## 26S proteasome non-ATPase regulatory subunit 3 (PSMD3) in Sus scrofa [F1RXA7]

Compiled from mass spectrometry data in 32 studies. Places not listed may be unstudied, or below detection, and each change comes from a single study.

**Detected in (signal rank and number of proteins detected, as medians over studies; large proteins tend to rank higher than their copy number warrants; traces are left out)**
pituitary gland | no. 410 of 6400 (1 study)
endometrium | no. 380 of 5100 (1 study)
longissimus dorsi muscle | no. 440 of 5100 (1 study)
granulosa cells | no. 410 of 3700 (2 studies, 330 to 480)
anterior pituitary cells | no. 660 of 6400 (1 study)
pancreatic ductal organoids | no. 800 of 8300 (1 study)
stomach fundus | no. 430 of 2400 (1 study)
left atrium | no. 740 of 5200 (1 study)
right ventricle | no. 750 of 5000 (1 study)
left ventricle | no. 770 of 5000 (1 study)
right atrium | no. 800 of 5200 (1 study)
stomach pylorus | no. 630 of 3000 (1 study)
IPEC-J2 cells | no. 550 of 2000 (1 study)
IPEC-J2 cells (Sus scrofa with Salmonella enterica) | no. 560 of 2100 (1 study)
caudate nucleus | no. 890 of 5100 (1 study)
ileum | no. 720 of 3300 (1 study)
cerebral cortex | no. 870 of 4600 (1 study)
distal colon | no. 770 of 3200 (1 study)
lung lower lobe | no. 770 of 3200 (1 study)
lung upper lobe | no. 780 of 2900 (1 study)
pancreas | no. 1200 of 6500 (2 studies, 1100 to 1300)
lung | no. 980 of 4200 (2 studies, 930 to 1000)
peripheral blood mononuclear cells | no. 830 of 2800 (1 study)
airway leukocytes | no. 790 of 2400 (1 study)
heart left ventricle | no. 970 of 3500 (1 study)
artery | no. 750 of 2100 (1 study)
kidney | no. 950 of 3300 (1 study)
skeletal muscle | no. 930 of 3000 (1 study)
sperm | no. 680 of 1500 (2 studies, 410 to 950)
duodenum | no. 1100 of 3500 (1 study)
liver | no. 1100 of 3700 (2 studies, 940 to 1300)
jejunum (Sus scrofa domesticus with Porcine epidemic diarrhea virus) | no. 650 of 1300 (1 study)
cecum | no. 1200 of 3500 (1 study)
lung | no. 1300 of 4600 (1 study)
proximal colon | no. 1200 of 3500 (1 study)
jejunum | no. 760 of 1300 (1 study)
oocytes | no. 880 of 1700 (1 study)
breast | no. 1000 of 2200 (1 study)
heart | no. 820 of 1400 (1 study)
jejunum | no. 1300 of 3500 (1 study)
small intestine submucosa | no. 820 of 1300 (1 study)
heart | no. 1200 of 2400 (1 study)
vocal fold | no. 1000 of 1600 (1 study)
sperm | no. 1100 of 1700 (1 study)

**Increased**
6 months vs 0 months old, small-body Lijiang pigs, in longissimus dorsi muscle of small-body Lijiang pigs: 1.6-fold (n=3)